Whole-cell proteome of human Flp-In T-REx 293 cells (parental, mock-transfected) (1 to 346 of 8316)

Flp-In T-REx 293 is an engineered HEK293-derived line with a single recombination site for inserting inducible transgenes. These mock-transfected parental cells are the wild-type reference for AIFM1 knockout cells in a dataset from a study of AIFM1, a flavoprotein anchored in the mitochondrial inner membrane that faces the intermembrane space and helps import respiratory complex I subunits and other intermembrane space proteins; these samples were not used in the associated publication. Whole-cell lysates were digested and measured by label-free data-independent acquisition.

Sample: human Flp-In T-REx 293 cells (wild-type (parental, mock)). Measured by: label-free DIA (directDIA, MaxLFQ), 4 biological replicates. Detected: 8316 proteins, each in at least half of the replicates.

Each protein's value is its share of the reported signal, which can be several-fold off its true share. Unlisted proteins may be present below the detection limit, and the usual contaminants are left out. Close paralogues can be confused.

• H1-3 [P16402]: 2%
• H4C1 [P62805]: 1.9%
• HNRNPA2B1 [P22626]: 1.8%
• HNRNPA1 [P09651]: 1.1%
• HSP90AB1 [P08238]: 1.1%
• VIM [P08670]: 0.93%
• HSPA1A/HSPA1B [P0DMV8]: 0.79%
• GAPDH [P04406]: 0.72%
• HNRNPC [P07910]: 0.63%
• HSPA8 [P11142]: 0.6%
• PKM [P14618]: 0.58%
• HSPA9 [P38646]: 0.58%
• RPS14 [P62263]: 0.56%
• PDIA3 [P30101]: 0.55%
• ATP5F1A [P25705]: 0.54%
• RPL35 [P42766]: 0.54%
• LDHA [P00338]: 0.53%
• RPL6 [Q02878]: 0.53%
• PARP1 [P09874]: 0.51%
• ENO1 [P06733]: 0.5%
• RPL14 [P50914]: 0.5%
• DDX5 [P17844]: 0.49%
• RPL22 [P35268]: 0.48%
• DHX9 [Q08211]: 0.47%
• RACK1 [P63244]: 0.47%
• EIF4A1 [P60842]: 0.46%
• HSP90B1 [P14625]: 0.46%
• HSPD1 [P10809]: 0.46%
• HNRNPK [P61978]: 0.46%
• ATP5F1B [P06576]: 0.45%
• ACTB/ACTG1 [P60709]: 0.44%
• CALR [P27797]: 0.38%
• NCL [P19338]: 0.35%
• RPL7A [P62424]: 0.35%
• EEF2 [P13639]: 0.35%
• RAN [P62826]: 0.34%
• SFPQ [P23246]: 0.33%
• RPL29 [P47914]: 0.32%
• RPL13 [P26373]: 0.32%
• HNRNPM [P52272]: 0.31%
• TUBB [P07437]: 0.31%
• PHB1 [P35232]: 0.31%
• EEF1G [P26641]: 0.31%
• RPS6 [P62753]: 0.31%
• TMPO [P42166]: 0.3%
• H3-7 [Q5TEC6]: 0.3%
• NME1 [P15531]: 0.29%
• SRSF3 [P84103]: 0.29%
• RPL4 [P36578]: 0.29%
• ELAVL1 [Q15717]: 0.29%
• LDHB [P07195]: 0.28%
• RBMX [P38159]: 0.28%
• MACROH2A1 [O75367]: 0.28%
• HNRNPD [Q14103]: 0.28%
• PHB2 [Q99623]: 0.28%
• RPS8 [P62241]: 0.27%
• HSPA5 [P11021]: 0.27%
• H2AZ1/H2AZ2 [P0C0S5]: 0.26%
• ILF3 [Q12906]: 0.25%
• KHSRP [Q92945]: 0.25%
• LMNB1 [P20700]: 0.25%
• HNRNPU [Q00839]: 0.25%
• VDAC1 [P21796]: 0.25%
• RPLP0 [P05388]: 0.25%
• RPS3 [P23396]: 0.25%
• PCBP2 [Q15366]: 0.24%
• TAF15 [Q92804]: 0.24%
• MDH2 [P40926]: 0.24%
• RPL7 [P18124]: 0.24%
• AIFM1 [O95831]: 0.23%
• RPL23A [P62750]: 0.23%
• DDX21 [Q9NR30]: 0.23%
• RPS28 [P62857]: 0.23%
• SLC25A3 [Q00325]: 0.23%
• ALDOA [P04075]: 0.23%
• MGMT [P16455]: 0.23%
• TPI1 [P60174]: 0.23%
• RPL18 [Q07020]: 0.23%
• PFN1 [P07737]: 0.22%
• PA2G4 [Q9UQ80]: 0.22%
• RPS2 [P15880]: 0.22%
• PRKDC [P78527]: 0.21%
• P4HB [P07237]: 0.21%
• RPN1 [P04843]: 0.21%
• HSP90AB4P [Q58FF6]: 0.21%
• PRDX6 [P30041]: 0.21%
• CFL1 [P23528]: 0.21%
• HMGB1 [P09429]: 0.2%
• YWHAZ [P63104]: 0.2%
• RPL13A [P40429]: 0.2%
• CCT4 [P50991]: 0.2%
• ACTN4 [O43707]: 0.2%
• PPIB [P23284]: 0.2%
• RPS20 [P60866]: 0.2%
• SF3B2 [Q13435]: 0.19%
• RPS12 [P25398]: 0.19%
• DDX17 [Q92841]: 0.19%
• PRDX3 [P30048]: 0.19%
• TUBA1B [P68363]: 0.19%
• SLC25A5 [P05141]: 0.19%
• CS [O75390]: 0.19%
• CCT2 [P78371]: 0.19%
• CCT3 [P49368]: 0.19%
• DDX39B [Q13838]: 0.18%
• CKB [P12277]: 0.18%
• EWSR1 [Q01844]: 0.18%
• YWHAE [P62258]: 0.18%
• VCP [P55072]: 0.18%
• RPS13 [P62277]: 0.17%
• RSL1D1 [O76021]: 0.17%
• RPS27 [P42677]: 0.17%
• RPS18 [P62269]: 0.17%
• YWHAB [P31946]: 0.16%
• PDIA6 [Q15084]: 0.16%
• FBL [P22087]: 0.16%
• TRIM28 [Q13263]: 0.16%
• CANX [P27824]: 0.16%
• HNRNPR [O43390]: 0.15%
• SLC1A5 [Q15758]: 0.15%
• SSB [P05455]: 0.15%
• MATR3 [P43243]: 0.15%
• VDAC2 [P45880]: 0.15%
• RPS16 [P62249]: 0.15%
• SARNP [P82979]: 0.15%
• RUVBL2 [Q9Y230]: 0.15%
• ATP1A1 [P05023]: 0.15%
• MYBBP1A [Q9BQG0]: 0.15%
• CCT8 [P50990]: 0.15%
• LRPPRC [P42704]: 0.15%
• HSP90AA1 [P07900]: 0.14%
• ATP2A2 [P16615]: 0.14%
• UBA1 [P22314]: 0.14%
• FASN [P49327]: 0.14%
• EIF4A3 [P38919]: 0.14%
• SYNCRIP [O60506]: 0.14%
• PGK1 [P00558]: 0.14%
• XRCC6 [P12956]: 0.13%
• HSPE1 [P61604]: 0.13%
• NOLC1 [Q14978]: 0.13%
• SND1 [Q7KZF4]: 0.13%
• EEF1A1 [P68104]: 0.13%
• SSRP1 [Q08945]: 0.13%
• XRCC5 [P13010]: 0.13%
• SRSF9 [Q13242]: 0.13%
• PGAM1 [P18669]: 0.13%
• EFTUD2 [Q15029]: 0.12%
• CACYBP [Q9HB71]: 0.12%
• NOP56 [O00567]: 0.12%
• LRRC59 [Q96AG4]: 0.12%
• RPL27A [P46776]: 0.12%
• NAP1L1 [P55209]: 0.12%
• FLNA [P21333]: 0.12%
• SUPT16H [Q9Y5B9]: 0.12%
• PGAM5 [Q96HS1]: 0.12%
• CLTC [Q00610]: 0.12%
• SERBP1 [Q8NC51]: 0.12%
• ANXA2 [P07355]: 0.12%
• SNRPA1 [P09661]: 0.12%
• SNRPD3 [P62318]: 0.12%
• SF3B3 [Q15393]: 0.12%
• PABPC1 [P11940]: 0.12%
• THRAP3 [Q9Y2W1]: 0.12%
• PRDX4 [Q13162]: 0.11%
• CYB5R3 [P00387]: 0.11%
• MDH1 [P40925]: 0.11%
• RPL3 [P39023]: 0.11%
• HNRNPL [P14866]: 0.11%
• SHMT2 [P34897]: 0.11%
• FUBP1 [Q96AE4]: 0.11%
• SRSF1 [Q07955]: 0.11%
• PCBP1 [Q15365]: 0.11%
• MKI67 [P46013]: 0.11%
• CCT5 [P48643]: 0.11%
• GOT2 [P00505]: 0.11%
• DDX3X [O00571]: 0.11%
• PGD [P52209]: 0.11%
• RPL17 [P18621]: 0.1%
• SRSF10 [O75494]: 0.1%
• SAFB [Q15424]: 0.1%
• MYH10 [P35580]: 0.1%
• VDAC3 [Q9Y277]: 0.1%
• HDAC1 [Q13547]: 0.1%
• PRPF8 [Q6P2Q9]: 0.1%
• PDHA1 [P08559]: 0.1%
• SNU13 [P55769]: 0.099%
• ATAD3A [Q9NVI7]: 0.098%
• G3BP1 [Q13283]: 0.097%
• TCP1 [P17987]: 0.097%
• PDIA4 [P13667]: 0.097%
• PABPC4 [Q13310]: 0.096%
• EBNA1BP2 [Q99848]: 0.096%
• NOP58 [Q9Y2X3]: 0.096%
• RPS23 [P62266]: 0.096%
• RBM14 [Q96PK6]: 0.095%
• LMNB2 [Q03252]: 0.095%
• PRKCSH [P14314]: 0.095%
• KRT8 [P05787]: 0.093%
• SF3B1 [O75533]: 0.093%
• EIF2S2 [P20042]: 0.092%
• SF3A1 [Q15459]: 0.092%
• GART [P22102]: 0.091%
• FUS [P35637]: 0.091%
• ATP5MG [O75964]: 0.09%
• BCAP31 [P51572]: 0.09%
• GTPBP4 [Q9BZE4]: 0.089%
• XRN2 [Q9H0D6]: 0.089%
• GANAB [Q14697]: 0.089%
• SFXN1 [Q9H9B4]: 0.089%
• DDX18 [Q9NVP1]: 0.089%
• NACA [E9PAV3]: 0.088%
• TUFM [P49411]: 0.088%
• MARCKSL1 [P49006]: 0.088%
• ST13 [P50502]: 0.087%
• RPL9 [P32969]: 0.087%
• RBBP7 [Q16576]: 0.087%
• DHX15 [O43143]: 0.086%
• ATP5PO [P48047]: 0.086%
• SNRNP200 [O75643]: 0.086%
• MYL12B/MYL12A [O14950]: 0.086%
• EEF1D [P29692]: 0.086%
• TARDBP [Q13148]: 0.086%
• PRMT1 [Q99873]: 0.086%
• PSMA1 [P25786]: 0.085%
• RPSA [P08865]: 0.085%
• RTN4 [Q9NQC3]: 0.085%
• RAB11A [P62491]: 0.084%
• BUB3 [O43684]: 0.084%
• DEK [P35659]: 0.084%
• RPS15 [P62841]: 0.083%
• HM13 [Q8TCT9]: 0.083%
• ALDH18A1 [P54886]: 0.082%
• FKBP3 [Q00688]: 0.082%
• RCC2 [Q9P258]: 0.082%
• CAND1 [Q86VP6]: 0.081%
• RAB5A [P20339]: 0.081%
• SEC61B [P60468]: 0.081%
• PIN4 [Q9Y237]: 0.081%
• NDUFS3 [O75489]: 0.081%
• RAB5C [P51148]: 0.081%
• PTGES3 [Q15185]: 0.08%
• MCM2 [P49736]: 0.08%
• PRDX1 [Q06830]: 0.08%
• CHD4 [Q14839]: 0.08%
• ETF1 [P62495]: 0.079%
• RCC1 [P18754]: 0.079%
• RPL28 [P46779]: 0.079%
• MTHFD1 [P11586]: 0.078%
• STIP1 [P31948]: 0.078%
• API5 [Q9BZZ5]: 0.078%
• TPM4 [P67936]: 0.077%
• PHGDH [O43175]: 0.077%
• TOP2B [Q02880]: 0.077%
• RAB7A [P51149]: 0.077%
• HSPA4 [P34932]: 0.077%
• CBX3 [Q13185]: 0.076%
• WDR43 [Q15061]: 0.076%
• SNRPD2 [P62316]: 0.076%
• DDOST [P39656]: 0.076%
• ATP5MF [P56134]: 0.075%
• SRRM2 [Q9UQ35]: 0.075%
• GTF2I [P78347]: 0.074%
• HMGB2 [P26583]: 0.074%
• EIF2S1 [P05198]: 0.073%
• OAT [P04181]: 0.073%
• ANXA5 [P08758]: 0.073%
• LMNA [P02545]: 0.073%
• PPIA [P62937]: 0.073%
• ZNF326 [Q5BKZ1]: 0.073%
• RPL30 [P62888]: 0.071%
• H1-4 [P10412]: 0.07%
• HSD17B10 [Q99714]: 0.069%
• NASP [P49321]: 0.069%
• HSD17B4 [P51659]: 0.069%
• PUF60 [Q9UHX1]: 0.069%
• SUB1 [P53999]: 0.069%
• TIAL1 [Q01085]: 0.069%
• PRPF6 [O94906]: 0.068%
• ILF2 [Q12905]: 0.067%
• GNB2 [P62879]: 0.067%
• TMX1 [Q9H3N1]: 0.067%
• NUP93 [Q8N1F7]: 0.067%
• NME2P1 [O60361]: 0.066%
• RANGAP1 [P46060]: 0.066%
• SRP9 [P49458]: 0.066%
• TFRC [P02786]: 0.066%
• RPL10A [P62906]: 0.065%
• FKBP1A [P62942]: 0.065%
• EPRS1 [P07814]: 0.065%
• NOP2 [P46087]: 0.065%
• RPL18A [Q02543]: 0.064%
• MCM6 [Q14566]: 0.064%
• RBM39 [Q14498]: 0.064%
• ATP1B3 [P54709]: 0.063%
• ACADM [P11310]: 0.063%
• GLUD1 [P00367]: 0.063%
• DDX46 [Q7L014]: 0.063%
• SUMO2 [P61956]: 0.062%
• SON [P18583]: 0.062%
• RRP1 [P56182]: 0.062%
• HADHA [P40939]: 0.062%
• EIF3B [P55884]: 0.061%
• PCNA [P12004]: 0.061%
• CCAR2 [Q8N163]: 0.06%
• EIF4H [Q15056]: 0.06%
• RRP1B [Q14684]: 0.06%
• RPL32 [P62910]: 0.06%
• EIF3CL/EIF3C [B5ME19]: 0.06%
• SMC1A [Q14683]: 0.059%
• NUDC [Q9Y266]: 0.059%
• DDX47 [Q9H0S4]: 0.059%
• DDX1 [Q92499]: 0.059%
• ETFB [P38117]: 0.059%
• RPS4X [P62701]: 0.059%
• RANBP1 [P43487]: 0.058%
• EIF4G1 [Q04637]: 0.058%
• ACO2 [Q99798]: 0.058%
• PPP1CC [P36873]: 0.058%
• STMN1 [P16949]: 0.058%
• GMPS [P49915]: 0.057%
• PSIP1 [O75475]: 0.057%
• HNRNPUL2 [Q1KMD3]: 0.057%
• ABCE1 [P61221]: 0.056%
• HMGA1 [P17096]: 0.056%
• ATP1A3 [P13637]: 0.056%
• PNN [Q9H307]: 0.056%
• SEC22B [O75396]: 0.056%
• LSM3 [P62310]: 0.056%
• RPS17 [P08708]: 0.055%
• KPNB1 [Q14974]: 0.055%
• LARS1 [Q9P2J5]: 0.055%
• COPA [P53621]: 0.055%
• EIF4B [P23588]: 0.055%
• CAP1 [Q01518]: 0.055%
• PPP2R1A [P30153]: 0.054%
• DNMT1 [P26358]: 0.054%
• GDI2 [P50395]: 0.054%
• CCT7 [Q99832]: 0.054%
• IRS4 [O14654]: 0.054%
• NDUFS2 [O75306]: 0.054%
• NSUN2 [Q08J23]: 0.053%
• RUVBL1 [Q9Y265]: 0.053%
• TCERG1 [O14776]: 0.053%
• UBE2M [P61081]: 0.053%
• IARS1 [P41252]: 0.053%
• EMG1 [Q92979]: 0.053%
• CCT6A [P40227]: 0.053%

Histones, hnRNP RNA-binding proteins, cytosolic chaperones, glycolytic enzymes and ribosomal proteins lead the list, as expected for a fast-growing cultured cell line. Mitochondrial HSPA9 and HSPD1 and the ATP synthase alpha and beta subunits also rank near the top. Vimentin is prominent, consistent with the known intermediate-filament make-up of HEK293 cells.